## Hacd3 Very-long-chain (3R)-3-hydroxyacyl-CoA dehydratase in Rattus norvegicus

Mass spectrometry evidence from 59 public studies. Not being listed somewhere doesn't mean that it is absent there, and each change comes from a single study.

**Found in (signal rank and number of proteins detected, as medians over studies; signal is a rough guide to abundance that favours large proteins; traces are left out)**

- cultured neuronal cells	no. 550 of 6300 (1 study)
- INS-1E cells	no. 720 of 10000 (1 study)
- medial amygdala	no. 990 of 4500 (1 study)
- hippocampus	no. 1000 of 4400 (9 studies, middle half 970 to 1400)
- PC12 cells	no. 990 of 3600 (1 study)
- testis	no. 1100 of 4400 (2 studies, 770 to 1500)
- cortical neurons	no. 1000 of 3300 (2 studies, 220 to 1900)
- primary hepatocytes	no. 840 of 2200 (1 study)
- brain	no. 1100 of 3600 (4 studies, 790 to 2100)
- liver	no. 1200 of 3500 (7 studies, 1000 to 2100)
- lung	no. 1800 of 7600 (2 studies, 1400 to 2300)
- neocortex	no. 1300 of 3300 (1 study)
- prostate	no. 1400 of 3900 (1 study)
- cochlea	no. 1100 of 2000 (1 study)
- trigeminal ganglion	no. 1700 of 4800 (1 study)
- NR8383 cells	no. 2000 of 6000 (1 study)
- frontal cortex	no. 2000 of 5800 (2 studies, 1600 to 2300)
- nucleus accumbens	no. 2000 of 5900 (2 studies, 1200 to 2900)
- INS-1 cells	no. 1800 of 4600 (1 study)
- spinal dorsal horn	no. 1200 of 1700 (1 study)
- bone marrow mesenchymal stromal cells	no. 2500 of 7300 (1 study)
- cerebellum molecular layer	no. 2100 of 5100 (1 study)
- cerebellar white matter	no. 2100 of 4900 (1 study)
- kidney tubules	no. 2500 of 5900 (1 study)
- glomerulus	no. 2700 of 6200 (1 study)
- astrocytes	no. 2200 of 3700 (1 study)
- left atrium	no. 2800 of 5600 (1 study)
- spinal cord	no. 3000 of 6700 (2 studies, 1200 to 4900)
- right atrium	no. 2900 of 5700 (1 study)
- atrial cardiomyocytes	no. 2600 of 4400 (1 study)
- RCS cells	no. 2300 of 3400 (1 study)
- Sertoli cells	no. 2600 of 4400 (1 study)
- kidney	no. 3300 of 7300 (3 studies, 3200 to 5100)
- medial prefrontal cortex	no. 2600 of 4500 (1 study)
- cerebral cortex	no. 2500 of 3900 (1 study)
- neurointermediate lobe of pituitary	no. 3400 of 7000 (1 study)
- left ventricle	no. 3200 of 5400 (1 study)
- primitive heart tube	no. 3800 of 7100 (1 study)
- submandibular gland	no. 3200 of 4700 (1 study)
- heart primordium	no. 4200 of 7200 (1 study)
- right ventricle	no. 3700 of 5300 (1 study)
- heart	no. 4700 of 6700 (1 study)

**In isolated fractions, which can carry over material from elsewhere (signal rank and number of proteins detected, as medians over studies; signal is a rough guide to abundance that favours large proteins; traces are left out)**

- INS-1E cells, membranes	no. 260 of 9300 (1 study)
- liver, microsomes	no. 360 of 5400 (1 study)
- brain, synaptic vesicles	no. 380 of 3200 (1 study)
- L6 myoblasts, membranes	no. 540 of 6200 (1 study)
- INS-1E cells, nucleus	no. 1000 of 9300 (1 study)
- hippocampus, synaptoneurosomes	no. 800 of 3800 (1 study)
- frontal cortex, synaptosomes	no. 1200 of 6700 (1 study)

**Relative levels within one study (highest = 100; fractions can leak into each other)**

- testis 100, lung 51, kidney 30
- fractions of INS-1E cells: membranes 100, whole 34, nucleus 32, cytoplasm 1

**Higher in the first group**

- angiotumoroid (tumor cells plus microvascular fragments) vs microvascular fragment spheroid — angiotumoroids of primary rat breast tumor cells co-cultured with adipose-derived microvascular fragments in low-attachment culture vs spheroids of rat adipose-derived microvascular fragments grown in low-attachment culture — 1.6-fold (n=4)
- Tbx18 transduction vs GFP transduction — neonatal rat ventricular myocytes in culture — 1.4-fold (n=5)

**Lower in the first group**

- 7-day myotubes vs undifferentiated myoblasts — membrane-enriched fraction of rat L6 myoblast cell line differentiated into myotubes — 1.5-fold (n=3)

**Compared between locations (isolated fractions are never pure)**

- synaptic vesicle fraction vs synaptosome fraction — Rattus norvegicus brain — 2.3-fold higher (n=3)
- brain vs liver — Rattus norvegicus — 1.5-fold higher (n=3)
- cytoplasm vs total lysate — Rattus norvegicus INS-1E cells — 83-fold lower (n=3)
- membrane fraction vs total lysate — Rattus norvegicus INS-1E cells — 2.4-fold higher (n=3)
- kidney vs liver — Rattus norvegicus — 2.7-fold lower (n=3)
- lung vs kidney — Rattus norvegicus — 1.5-fold higher (n=4)
- testis vs kidney — Rattus norvegicus — 3.3-fold higher (n=4)